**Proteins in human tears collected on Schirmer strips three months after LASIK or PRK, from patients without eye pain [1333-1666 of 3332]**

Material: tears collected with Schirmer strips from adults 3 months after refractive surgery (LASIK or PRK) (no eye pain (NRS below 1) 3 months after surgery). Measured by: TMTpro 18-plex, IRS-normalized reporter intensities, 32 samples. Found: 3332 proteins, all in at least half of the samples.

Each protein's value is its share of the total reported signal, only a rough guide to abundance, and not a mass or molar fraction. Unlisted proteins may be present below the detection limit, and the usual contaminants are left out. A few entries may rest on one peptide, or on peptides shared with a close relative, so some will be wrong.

symbol,share (ppm),detected in
KRAS,45,32/32
AIMP2,45,32/32
PEA15,44,32/32
LRRC59,44,32/32
SDC4,44,32/32
CPN2,44,32/32
SLIT3,44,32/32
TMED7,44,32/32
ABCC4,44,32/32
NPTN,44,32/32
HMGN2,44,32/32
IGLV3-25,44,21/32
IGHV4-30-2,44,32/32
ABR,44,32/32
MGAT1,44,32/32
SNRPD2,44,32/32
HSPA13,43,32/32
RPL36A,43,32/32
FBLN1,43,32/32
PDXDC1,43,32/32
CORO1C,43,32/32
RALY,43,32/32
ST6GAL1,43,32/32
SNX3,43,32/32
SERPINH1,43,32/32
PTPN23,43,32/32
SACM1L,43,32/32
PDHB,43,32/32
GNPDA2,43,32/32
CTNNB1,43,32/32
PTN,43,32/32
PGM2L1,42,32/32
IMUP,42,32/32
IGHV3-43,42,32/32
CTPS2,42,32/32
AK3,42,32/32
SKIC2,42,32/32
IGKV1-12,42,32/32
PYCARD,42,32/32
PITHD1,42,32/32
RBBP9,42,32/32
CPB2,42,32/32
CD2AP,42,32/32
ITGB2,42,32/32
FTL,42,32/32
VPS36,42,32/32
FCGBP,42,32/32
IGLV8-61,42,32/32
FARSB,42,32/32
IGHV3-73,42,32/32
NIT1,42,32/32
EIF2B1,41,32/32
UFD1,41,32/32
GNB2,41,32/32
SRSF1,41,32/32
RPL29,41,32/32
COPS3,41,32/32
GAS6,41,32/32
MCTS1,41,32/32
IGHV3-48,41,32/32
TNPO3,41,32/32
SRP14,41,32/32
SDHB,41,32/32
RPL19,41,32/32
MUC1,41,32/32
PPP3CA,41,32/32
CHMP1B,40,32/32
PTGDS,40,32/32
NFKB2,40,32/32
NMI,40,32/32
SEC23B,40,32/32
NMRAL1,40,32/32
OPLAH,40,32/32
SUMF2,40,32/32
PPP2R5D,40,32/32
DDX39B,40,32/32
GNPTG,40,32/32
PACS1,40,32/32
TATDN1,40,32/32
KLC1,40,32/32
MME,40,32/32
ATP5PD,39,32/32
SCRN2,39,32/32
UBE2V2,39,32/32
ENSA,39,32/32
FAH,39,32/32
ME1,39,32/32
SEC24C,39,32/32
CORO7,39,32/32
LSR,39,32/32
PPIH,39,32/32
SEC24D,39,32/32
RPS24,39,32/32
PRSS22,39,32/32
UBE2I,39,32/32
UBE2V1,39,32/32
RAB27A,38,32/32
EIF5B,38,32/32
ILK,38,32/32
TTC38,38,32/32
COASY,38,32/32
TM9SF4,38,32/32
ETHE1,38,32/32
RPL14,38,32/32
PFN2,38,32/32
ETFB,38,32/32
PLXNB2,38,32/32
KTN1,38,32/32
UFC1,38,32/32
SKIC3,38,32/32
CIB1,38,32/32
VAPA,38,32/32
HGD,38,32/32
TMED4,38,32/32
CEACAM5,38,32/32
GPHN,38,32/32
AP1M2,38,32/32
EHD4,37,32/32
ATP6V1G1,37,32/32
IGKV2-40,37,32/32
AIP,37,32/32
MOB1B,37,32/32
ARL6IP5,37,32/32
NNT,37,32/32
VIL1,37,32/32
GAA,37,32/32
UBE2L6,37,32/32
SUGT1,37,32/32
H1-10,37,32/32
TIMP2,37,32/32
SELENOP,37,32/32
ARPIN,36,32/32
IRGQ,36,32/32
RAB37,36,32/32
FOLH1,36,32/32
GALNT2,36,32/32
STING1,36,32/32
HNRNPA3,36,32/32
RHOG,36,32/32
PI3,36,32/32
PFDN2,36,32/32
CISD1,36,32/32
HADH,36,32/32
IGHV1-69,36,32/32
SRP9,36,32/32
ECH1,36,32/32
TJP1,36,32/32
TSPO,36,32/32
PCBD1,36,32/32
MLEC,36,32/32
IGHV5-10-1,36,32/32
CYB5R2,36,32/32
APOL1,36,32/32
IGLV1-47,36,32/32
MVK,36,32/32
MARCKS,36,32/32
LPP,36,32/32
CTSV,36,32/32
OGDH,35,32/32
CTNND1,35,32/32
PFAS,35,32/32
IGKV2D-30,35,32/32
YKT6,35,32/32
SULT1A3,35,32/32
IGLV1-51,35,32/32
RELA,35,32/32
LANCL2,35,32/32
COPE,35,32/32
ACTR1B,35,32/32
SPAG9,35,32/32
TUBB4A,35,21/32
PTGES,34,32/32
GAN,34,32/32
CSNK2B,34,32/32
ALDH5A1,34,32/32
IGFALS,34,32/32
GALNT4,34,32/32
CRNN,34,32/32
CERT1,34,32/32
PRXL2A,34,32/32
MAP4,34,32/32
PLPBP,34,32/32
CCDC25,34,32/32
CAMK2D,34,32/32
LRRFIP1,34,32/32
SPR,34,32/32
AKR1C3,34,32/32
CD74,34,32/32
PSMB6,34,32/32
CIRBP,34,32/32
STAU1,34,32/32
B4GALT1,34,32/32
VAT1,34,32/32
THOP1,33,32/32
RPL11,33,32/32
CKAP4,33,32/32
WBP2,33,32/32
ZMPSTE24,33,32/32
C1RL,33,32/32
TXNDC12,33,32/32
MUC4,33,32/32
DYNC1LI1,33,32/32
UPK1B,33,32/32
CLDN4,33,32/32
PTMA,33,32/32
SNX12,33,32/32
FHL1,33,32/32
VPS4A,33,32/32
AP2S1,33,32/32
PTGFRN,33,32/32
GNAS,33,32/32
MAPK4,33,32/32
SNX1,33,32/32
STAT2,33,32/32
ADAM10,32,32/32
GSTM2,32,21/32
NAGA,32,22/32
ARIH1,32,32/32
CLN5,32,32/32
PLAA,32,32/32
HLA-A,32,32/32
GNB1,32,32/32
CNP,32,32/32
ROCK2,32,32/32
KPNA3,32,32/32
NMT1,32,32/32
EIF1,32,32/32
ATXN10,32,32/32
DHRS11,32,32/32
NME3,32,32/32
HMGA1,32,32/32
GTPBP1,32,32/32
HABP2,31,32/32
AP1S1,31,32/32
HM13,31,32/32
MMP7,31,32/32
RTN3,31,32/32
STT3A,31,32/32
ARHGEF7,31,32/32
IGLV9-49,31,32/32
APOC1,31,32/32
TNFAIP8,31,32/32
IGFBP3,31,32/32
NEU1,31,32/32
IFIT3,31,32/32
HDAC6,31,32/32
LACTB2,31,32/32
CTSZ,31,32/32
LIMS1,31,32/32
TPD52L2,31,32/32
TMEM109,31,32/32
IGHV3-64D,30,32/32
CYBA,30,32/32
CRK,30,32/32
BAG3,30,32/32
CLIC3,30,32/32
SCCPDH,30,32/32
CD82,30,32/32
PGGT1B,30,32/32
LIPH,30,32/32
CPQ,30,32/32
SLC25A11,30,32/32
CHMP1A,30,32/32
FCSK,30,32/32
PROS1,30,32/32
RAB13,30,32/32
LAMP2,30,32/32
BSG,30,32/32
SIAE,29,32/32
LZIC,29,32/32
IGHV3-35,29,32/32
ERLIN2,29,32/32
HLA-DRA,29,32/32
CAMP,29,32/32
PXN,29,32/32
CKAP5,29,32/32
DDX60,29,32/32
SRP72,29,32/32
FCN3,29,32/32
IFIT5,29,32/32
ILVBL,29,32/32
MOB2,29,32/32
EEF1E1,29,32/32
PRPSAP1,29,32/32
MOGS,29,32/32
TAX1BP3,29,32/32
METAP2,29,32/32
TBC1D15,29,32/32
MIF,29,32/32
IGHV2-70D,29,32/32
HMGN1,29,32/32
GLIPR2,28,32/32
NEK9,28,32/32
REXO2,28,32/32
UBXN6,28,32/32
TOR1B,28,32/32
MANF,28,32/32
CTSA,28,32/32
C1GALT1C1,28,32/32
ISYNA1,28,32/32
FUS,28,32/32
IGKV1-39,28,32/32
LGALS8,28,32/32
RNF213,28,32/32
KLK11,28,32/32
COPZ1,28,32/32
MAN2B1,28,32/32
GNAI3,28,32/32
AP3D1,28,32/32
AGA,28,32/32
CGN,28,32/32
IGHV1-18,28,32/32
GSDMA,28,32/32
GBF1,28,32/32
HMBS,28,22/32
EFTUD2,28,32/32
DCPS,28,32/32
DHRS9,28,32/32
CST2,28,32/32
PRKDC,28,32/32
GNL1,27,32/32
SEC61A1,27,32/32
WDR44,27,32/32
NAT1,27,32/32
KYAT3,27,32/32
RAB5A,27,32/32
UBE2D2,27,32/32
PNPO,27,32/32
CHCHD3,27,32/32
ITIH3,27,32/32
CSDE1,27,32/32
CFHR1,27,32/32
RPL18,27,32/32
TNFSF10,27,32/32